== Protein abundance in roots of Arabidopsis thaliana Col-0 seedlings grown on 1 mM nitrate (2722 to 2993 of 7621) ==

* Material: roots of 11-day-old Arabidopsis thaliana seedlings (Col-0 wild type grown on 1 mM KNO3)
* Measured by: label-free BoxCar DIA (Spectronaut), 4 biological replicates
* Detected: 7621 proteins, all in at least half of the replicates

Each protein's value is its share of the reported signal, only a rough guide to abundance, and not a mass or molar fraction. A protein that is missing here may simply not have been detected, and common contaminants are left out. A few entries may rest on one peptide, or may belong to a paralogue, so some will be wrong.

Rank	Gene	Protein name	Amount (ppm)	Detected in
2722	At1g65010	Putative WEB family protein At1g65010, chloroplastic	53	4/4
2723	FTSH4	ATP-dependent zinc metalloprotease FTSH 4, mitochondrial	53	4/4
2724	At2g47540	Pollen Ole e 1 allergen and extensin family protein	53	4/4
2725	At1g16740	Ribosomal protein L20	53	4/4
2726	SEC15B	Exocyst complex component SEC15B	53	4/4
2727	RH6	DEAD-box ATP-dependent RNA helicase 6	53	4/4
2728	PGR	Protein PGR	53	3/4
2729	At1g05660	Pectin lyase-like superfamily protein	53	4/4
2730	MIC60	MICOS complex subunit MIC60, mitochondrial	53	4/4
2731	UGT76C5	UDP-glycosyltransferase 76C5	53	4/4
2732	At5g57330	Galactose mutarotase-like superfamily protein	53	4/4
2733	At4g39880	Ribosomal protein L23/L15e family protein	53	4/4
2734	At3g62010	metal ion-binding protein	53	4/4
2735	At4g33080	AGC (cAMP-dependent%2C cGMP-dependent and protein kinase C) kinase family protein	53	4/4
2736	At4g31080	integral membrane metal-binding family protein (DUF2296)	53	4/4
2737	RPP1A	Large ribosomal subunit protein P1w	53	4/4
2738	At5g24170	Got1/Sft2-like vescicle transport protein family	53	4/4
2739	DEK2	DEK domain-containing chromatin-associated protein 2	53	4/4
2740	RPT6B	26S proteasome regulatory subunit 8 homolog B	53	4/4
2741	TIC20-II	Protein TIC 20-II, chloroplastic	53	4/4
2742	RPL10AB	Large ribosomal subunit protein uL1y	53	4/4
2743	TOM20-2	Mitochondrial import receptor subunit TOM20-2	53	4/4
2744	At3g50400	GDSL esterase/lipase At3g50400	53	4/4
2745	TET3	Tetraspanin-3	53	4/4
2746	DEGP7	Protease Do-like 7	53	4/4
2747	REM1.4	Remorin 1.4	53	4/4
2748	PFK2	ATP-dependent 6-phosphofructokinase 2	53	4/4
2749	At3g03940	Protein kinase family protein	53	4/4
2750	LOX5	Linoleate 9S-lipoxygenase 5	53	4/4
2751	MDC12.19	Protein GET4	53	4/4
2752	GSTU20	Glutathione S-transferase U20	52	4/4
2753	At1g20540	Transducin/WD40 repeat-like superfamily protein	52	4/4
2754	At3g04490	exportin-4 protein	52	4/4
2755	RAD52-1	DNA repair RAD52-like protein 1, mitochondrial	52	4/4
2756	EHD1	EH domain-containing protein 1	52	4/4
2757	ATO	Splicing factor SF3a60 homolog	52	4/4
2758	PAO3	Polyamine oxidase 3	52	4/4
2759	UXS6	UDP-glucuronic acid decarboxylase 6	52	4/4
2760	At3g18410	NADH dehydrogenase [ubiquinone] 1 beta subcomplex subunit 10-B	52	4/4
2761	TON2	Probable serine/threonine-protein phosphatase 2A regulatory subunit B'' subunit TON2	52	4/4
2762	LFR	Armadillo repeat-containing protein LFR	52	3/4
2763	AT3G20960	cytochrome P450%2C family 705%2C subfamily A%2C polypeptide 33	52	4/4
2764	CYP20-1	Peptidyl-prolyl cis-trans isomerase CYP20-1	52	4/4
2765	At4g22670	FAM10 family protein At4g22670	52	4/4
2766	GRV2	DnaJ homolog subfamily C GRV2	52	4/4
2767	GLP1	Germin-like protein subfamily T member 1	52	4/4
2768	TMN1	Transmembrane 9 superfamily member 1	52	4/4
2769	UPL2	E3 ubiquitin-protein ligase UPL2	52	4/4
2770	At1g48210	Protein kinase superfamily protein	52	4/4
2771	LWD1	WD repeat-containing protein LWD1	52	4/4
2772	At2g19880	Nucleotide-diphospho-sugar transferases superfamily protein	52	4/4
2773	POLD2	DNA polymerase delta small subunit	52	4/4
2774	At2g16900	phospholipase-like protein (PEARLI 4) family protein	52	4/4
2775	UREG	Urease accessory protein G	52	4/4
2776	At2g35920	DExH-box ATP-dependent RNA helicase DExH1	52	4/4
2777	At1g21090	Cupredoxin superfamily protein	52	4/4
2778	At5g62340	Plant invertase/pectin methylesterase inhibitor superfamily protein	52	4/4
2779	PEX6	Peroxisomal ATPase PEX6	52	4/4
2780	RPL35AB	Large ribosomal subunit protein eL33z	52	4/4
2781	CHY1	3-hydroxyisobutyryl-CoA hydrolase 1	51	4/4
2782	At2g19340	Oligosaccharyltransferase complex/magnesium transporter family protein	51	4/4
2783	At3g56130	biotin/lipoyl attachment domain-containing protein	51	4/4
2784	SYP122	Syntaxin-122	51	4/4
2785	SCPL45	Serine carboxypeptidase-like 45	51	4/4
2786	SH3P2	SH3 domain-containing protein 2	51	4/4
2787	At1g52780	PII%2C uridylyltransferase (DUF2921)	51	4/4
2788	IDH5	Isocitrate dehydrogenase [NAD] catalytic subunit 5, mitochondrial	51	4/4
2789	RPL13AD	Large ribosomal subunit protein uL13w	51	4/4
2790	FAO4B	Long-chain-alcohol oxidase FAO4B	51	4/4
2791	At4g28200	U3 small nucleolar RNA-associated-like protein	51	4/4
2792	At5g17000	Zinc-binding dehydrogenase family protein	51	4/4
2793	At5g14150	DUF642 domain-containing protein	51	4/4
2794	At1g04970	Putative BPI/LBP family protein At1g04970	51	4/4
2795	At2g40800	import inner membrane translocase subunit	51	4/4
2796	NDB1	External alternative NAD(P)H-ubiquinone oxidoreductase B1, mitochondrial	51	4/4
2797	At4g02340	alpha/beta-Hydrolases superfamily protein	51	4/4
2798	UGT72E1	UDP-glycosyltransferase 72E1	51	4/4
2799	HO1	Heme oxygenase 1, chloroplastic	51	4/4
2800	PUX7	Plant UBX domain-containing protein 7	51	4/4
2801	At1g29850	double-stranded DNA-binding family protein	51	4/4
2802	ADK	Adenylate kinase 1, chloroplastic	51	4/4
2803	RH39	DEAD-box ATP-dependent RNA helicase 39	51	4/4
2804	AT3G61990	S-adenosyl-L-methionine-dependent methyltransferases superfamily protein	51	4/4
2805	At5g02240	Uncharacterized protein At5g02240	51	4/4
2806	CPI1	Cycloeucalenol cycloisomerase	51	4/4
2807	FOLD4	Bifunctional protein FolD 4, chloroplastic	51	4/4
2808	At3g07030	Alba DNA/RNA-binding protein	51	4/4
2809	At1g52730	Transducin/WD40 repeat-like superfamily protein	51	4/4
2810	TUBA6	Tubulin alpha-6 chain	51	4/4
2811	At5g21060	Glyceraldehyde-3-phosphate dehydrogenase-like family protein	51	4/4
2812	GPT1	Glucose-6-phosphate/phosphate translocator 1, chloroplastic	51	4/4
2813	UBA2A	UBP1-associated protein 2A	51	4/4
2814	GRIK2	Serine/threonine-protein kinase GRIK2	51	4/4
2815	At5g25860	Putative F-box/LRR-repeat protein At5g25860	51	4/4
2816	AT3G19830	Calcium-dependent lipid-binding (CaLB domain) family protein	51	3/4
2817	UGT76C4	UDP-glycosyltransferase 76C4	51	4/4
2818	AT2G37620	actin 1	50	4/4
2819	AAO2	Indole-3-acetaldehyde oxidase	50	4/4
2820	RPL17A	Large ribosomal subunit protein uL22z	50	4/4
2821	At5g44730	Haloacid dehalogenase-like hydrolase (HAD) superfamily protein	50	3/4
2822	GLO4	Peroxisomal (S)-2-hydroxyacid oxidase GLO4	50	4/4
2823	At2g20760	Clathrin light chain 1	50	4/4
2824	GAMMACA1	Gamma carbonic anhydrase 1, mitochondrial	50	4/4
2825	AT5G19290	alpha/beta-Hydrolases superfamily protein	50	4/4
2826	At5g11280	tail fiber	50	4/4
2827	4CL4	4-coumarate--CoA ligase 4	50	4/4
2828	At1g29020	Calcium-binding EF-hand family protein	50	4/4
2829	LRX3	Leucine-rich repeat extensin-like protein 3	50	4/4
2830	At5g53940	Protein yippee-like At5g53940	50	3/4
2831	At1g56145	Leucine-rich repeat transmembrane protein kinase	50	4/4
2832	NUP160	Nuclear pore complex protein NUP160	50	4/4
2833	At3g20710	Putative F-box/kelch-repeat protein At3g20710	50	4/4
2834	PRMT13	Probable histone-arginine methyltransferase 1.3	50	4/4
2835	At1g77670	Pyridoxal phosphate (PLP)-dependent transferases superfamily protein	50	4/4
2836	NRPA2	DNA-directed RNA polymerase I subunit 2	50	4/4
2837	ALDH22A1	Aldehyde dehydrogenase 22A1	50	4/4
2838	LRR-RLK	Probable leucine-rich repeat receptor-like serine/threonine-protein kinase At3g14840	50	4/4
2839	ABCC10	ABC transporter C family member 10	50	4/4
2840	AT5G05480	Peptide-N4-(N-acetyl-beta-glucosaminyl)asparagine amidase A protein	50	4/4
2841	CSA1	Disease resistance-like protein CSA1	50	2/4
2842	PPRD2	Polyprenal reductase 2	50	4/4
2843	FLA1	Fasciclin-like arabinogalactan protein 1	50	4/4
2844	At1g55090	Glutamine-dependent NAD(+) synthetase	50	4/4
2845	CRCK3	Calmodulin-binding receptor-like cytoplasmic kinase 3	50	4/4
2846	BGLU46	Beta-glucosidase 46	50	4/4
2847	MLO10	MLO-like protein 10	50	3/4
2848	At1g05270	TraB family protein	50	4/4
2849	At3g50300	HXXXD-type acyl-transferase family protein	50	4/4
2850	At5g01610	Uncharacterized protein At5g01610	50	4/4
2851	HIR4	Hypersensitive-induced response protein 4	50	4/4
2852	accD	Acetyl-coenzyme A carboxylase carboxyl transferase subunit beta, chloroplastic	50	4/4
2853	At3g04470	Ankyrin repeat family protein	50	4/4
2854	COG6	Conserved oligomeric Golgi complex subunit 6	50	4/4
2855	CPK9	Calcium-dependent protein kinase 9	50	4/4
2856	RBG4	Glycine-rich RNA-binding protein 4, mitochondrial	50	4/4
2857	GPA1	Guanine nucleotide-binding protein alpha-1 subunit	49	4/4
2858	OVA1	Methionine--tRNA ligase, chloroplastic/mitochondrial	49	4/4
2859	At3g60440	Phosphoglycerate mutase family protein	49	4/4
2860	PPR336	Small ribosomal subunit protein mS86 (rPPR1)	49	4/4
2861	At3g16760	Tetratricopeptide repeat (TPR)-like superfamily protein	49	4/4
2862	RPL13D	Large ribosomal subunit protein eL13x	49	4/4
2863	TPS22	Terpenoid synthase 22	49	4/4
2864	At1g79820	Probable plastidic glucose transporter 3	49	4/4
2865	At3g16850	Pectin lyase-like superfamily protein	49	4/4
2866	At1g79990	Coatomer subunit beta'-1	49	4/4
2867	At5g07340	Calnexin homolog 2	49	4/4
2868	At5g06060	Tropinone reductase homolog At5g06060	49	4/4
2869	At4g29270	HAD superfamily%2C subfamily IIIB acid phosphatase	49	4/4
2870	KAS1	3-oxoacyl-[acyl-carrier-protein] synthase I, chloroplastic	49	4/4
2871	AT2G17930	Phosphatidylinositol 3- and 4-kinase family protein with FAT domain-containing protein	49	4/4
2872	At3g04140	Ankyrin repeat family protein	49	4/4
2873	NPF5.10	Protein NRT1/ PTR FAMILY 5.10	49	4/4
2874	WRKY19	Probable WRKY transcription factor 19	49	4/4
2875	OSCA2.4	Hyperosmolality-gated Ca2+ permeable channel 2.4	49	4/4
2876	At2g01190	Octicosapeptide/Phox/Bem1p family protein	49	4/4
2877	At3g33530	Transducin family protein / WD-40 repeat family protein	49	4/4
2878	MOB1A	MOB kinase activator-like 1A	49	4/4
2879	ASD1	Alpha-L-arabinofuranosidase 1	49	4/4
2880	KAT1	3-ketoacyl-CoA thiolase 1, peroxisomal	49	4/4
2881	RH11	DEAD-box ATP-dependent RNA helicase 11	49	4/4
2882	GLX2-1	Hydroxyacylglutathione hydrolase 1, mitochondrial	49	4/4
2883	At1g14170	RNA-binding KH domain-containing protein	49	4/4
2884	LYSA1	Diaminopimelate decarboxylase 1, chloroplastic	49	4/4
2885	PVA11	Vesicle-associated protein 1-1	49	4/4
2886	IPK	Isopentenyl phosphate kinase	49	4/4
2887	At5g02130	Tetratricopeptide repeat (TPR)-like superfamily protein	49	4/4
2888	PFK6	ATP-dependent 6-phosphofructokinase 6	48	4/4
2889	RH28	DEAD-box ATP-dependent RNA helicase 28	48	4/4
2890	FHY	Bifunctional riboflavin kinase/FMN phosphatase	48	4/4
2891	SAC3	Phosphoinositide phosphatase SAC3	48	4/4
2892	POT7	Potassium transporter 7	48	4/4
2893	At5g16930	AAA-type ATPase family protein	48	4/4
2894	OEP161	Outer envelope pore protein 16-1, chloroplastic	48	4/4
2895	At1g36380	transmembrane protein	48	4/4
2896	CYS6	Cysteine proteinase inhibitor 6	48	4/4
2897	RAE1	Protein RAE1	48	4/4
2898	At1g79010	NADH dehydrogenase [ubiquinone] iron-sulfur protein 8-A, mitochondrial	48	4/4
2899	At1g62730	Terpenoid synthases superfamily protein	48	4/4
2900	PDIL2-2	Protein disulfide-isomerase like 2-2	48	4/4
2901	At2g34357	ARM repeat superfamily protein	48	4/4
2902	MSRB9	Peptide methionine sulfoxide reductase B9	48	4/4
2903	At4g17610	tRNA/rRNA methyltransferase (SpoU) family protein	48	4/4
2904	OFUT30	O-fucosyltransferase 30	48	4/4
2905	GTL1	Trihelix transcription factor GTL1	48	4/4
2906	HRD3A	ERAD-associated E3 ubiquitin-protein ligase component HRD3A	48	4/4
2907	AT4G17420	Tryptophan RNA-binding attenuator protein-like protein	48	4/4
2908	ATX1	Copper transport protein ATX1	48	4/4
2909	BGAL2	Beta-galactosidase 2	48	4/4
2910	NFYC9	Nuclear transcription factor Y subunit C-9	48	4/4
2911	LIG1	DNA ligase 1	48	4/4
2912	At2g42710	Ribosomal protein L1p/L10e family	48	4/4
2913	SCL5	Scarecrow-like protein 5	48	4/4
2914	XEG113	Arabinosyltransferase XEG113	48	4/4
2915	XXT2	Xyloglucan 6-xylosyltransferase 2	48	4/4
2916	At4g15240	glycosyltransferase (DUF604)	48	4/4
2917	At5g07360	Amidase family protein	48	4/4
2918	DELTA-OAT	Ornithine aminotransferase, mitochondrial	48	4/4
2919	At5g15610	Proteasome component (PCI) domain protein	48	4/4
2920	UAH	Ureidoglycolate hydrolase	48	4/4
2921	At5g06050	Probable methyltransferase PMT12	48	4/4
2922	DDR4	DDT domain-containing protein DDR4	48	4/4
2923	RFC3	Replication factor C subunit 3	48	4/4
2924	DCD	Bifunctional D-cysteine desulfhydrase/1-aminocyclopropane-1-carboxylate deaminase, mitochondrial	48	4/4
2925	SVR3	Putative elongation factor TypA-like SVR3, chloroplastic	48	4/4
2926	AT4G35490	mitochondrial ribosomal protein L11	48	4/4
2927	TOC34	Translocase of chloroplast 34, chloroplastic	48	4/4
2928	ORP3C	Oxysterol-binding protein-related protein 3C	47	4/4
2929	FER2	Ferritin-2, chloroplastic	47	4/4
2930	At3g03270	Adenine nucleotide alpha hydrolases-like superfamily protein	47	4/4
2931	AT3G59820	LETM1-like protein	47	4/4
2932	AT3G61040	cytochrome P450%2C family 76%2C subfamily C%2C polypeptide 7	47	4/4
2933	HIPL1	HIPL1 protein	47	4/4
2934	MPK6	Mitogen-activated protein kinase 6	47	4/4
2935	XI-K	Myosin-17	47	4/4
2936	HEMC	Porphobilinogen deaminase, chloroplastic	47	4/4
2937	MCTP8	Multiple C2 domain and transmembrane region protein 8	47	4/4
2938	GT7	Putative glycosyltransferase 7	47	4/4
2939	FER3	Ferritin-3, chloroplastic	47	4/4
2940	VP22-1	Vacuolar protein sorting-associated protein 22 homolog 1	47	4/4
2941	RD19A	Cysteine protease RD19A	47	4/4
2942	At3g26380	Melibiase family protein	47	4/4
2943	CKA4	Casein kinase II subunit alpha-4, chloroplastic	47	4/4
2944	At5g52420	transmembrane protein	47	4/4
2945	NRT3.1	High-affinity nitrate transporter 3.1	47	4/4
2946	At5g07475	Cupredoxin superfamily protein	47	4/4
2947	KAS2	3-oxoacyl-[acyl-carrier-protein] synthase II, chloroplastic	47	4/4
2948	ALY2	THO complex subunit 4B	47	4/4
2949	LSM8	Sm-like protein LSM8	47	4/4
2950	MKK2	Mitogen-activated protein kinase kinase 2	47	4/4
2951	At5g63680	Pyruvate kinase family protein	47	4/4
2952	ASMT	Acetylserotonin O-methyltransferase	47	4/4
2953	At4g12230	alpha/beta-Hydrolases superfamily protein	47	4/4
2954	At1g78040	Pollen Ole e 1 allergen and extensin family protein	47	4/4
2955	AT5G54370	Late embryogenesis abundant (LEA) protein-like protein	47	4/4
2956	At1g75280	Isoflavone reductase homolog P3	47	4/4
2957	PIP1-5	Probable aquaporin PIP1-5	47	4/4
2958	ZDS1	Zeta-carotene desaturase, chloroplastic/chromoplastic	47	4/4
2959	CBL1	Calcineurin B-like protein 1	47	4/4
2960	ALPHAC-AD	AP-2 complex subunit alpha-2	47	4/4
2961	At5g09770	Ribosomal protein L17 family protein	47	4/4
2962	At3g62280	GDSL esterase/lipase At3g62280	47	4/4
2963	CAR9	Protein C2-DOMAIN ABA-RELATED 9	47	4/4
2964	At1g34420	leucine-rich repeat transmembrane protein kinase family protein	47	4/4
2965	At2g27680	NAD(P)-linked oxidoreductase superfamily protein	47	4/4
2966	At5g18760	RING/U-box superfamily protein	47	4/4
2967	ISU1	Iron-sulfur cluster assembly protein 1	47	4/4
2968	UGT87A2	UDP-glycosyltransferase 87A2	47	4/4
2969	PRS3	Ribose-phosphate pyrophosphokinase 3, chloroplastic	46	4/4
2970	PAP13	Probable plastid-lipid-associated protein 13, chloroplastic	46	4/4
2971	CKL5	Casein kinase 1-like protein 5	46	4/4
2972	At2g17340	Damage-control phosphatase At2g17340	46	4/4
2973	At4g09520	Cofactor-independent phosphoglycerate mutase	46	4/4
2974	WDR55	WD repeat-containing protein 55	46	4/4
2975	BSK2	Serine/threonine-protein kinase BSK2	46	4/4
2976	MKK5	Mitogen-activated protein kinase kinase 5	46	4/4
2977	At1g19485	Transducin/WD40 repeat-like superfamily protein	46	4/4
2978	SQS1	Squalene synthase 1	46	4/4
2979	NTF2A	Nuclear transport factor 2A	46	4/4
2980	UXS1	UDP-glucuronic acid decarboxylase 1	46	4/4
2981	At1g62045	ankyrin repeat protein	46	4/4
2982	ACX4	Acyl-coenzyme A oxidase 4, peroxisomal	46	4/4
2983	At5g26110	Protein kinase superfamily protein	46	4/4
2984	AHL21	AT-hook motif nuclear-localized protein 21	46	4/4
2985	At2g02400	NAD(P)-binding Rossmann-fold superfamily protein	46	4/4
2986	COI1	Coronatine-insensitive protein 1	46	4/4
2987	HOP2	Hsp70-Hsp90 organizing protein 2	46	4/4
2988	At3g15610	Transducin/WD40 repeat-like superfamily protein	46	4/4
2989	CLPB3	Chaperone protein ClpB3, chloroplastic	46	4/4
2990	At2g25355	PNAS-3-like protein	46	4/4
2991	AGL13	Agamous-like MADS-box protein AGL13	46	4/4
2992	EPSIN2	Clathrin interactor EPSIN 2	46	4/4
2993	CYP71	Peptidyl-prolyl cis-trans isomerase CYP71	46	4/4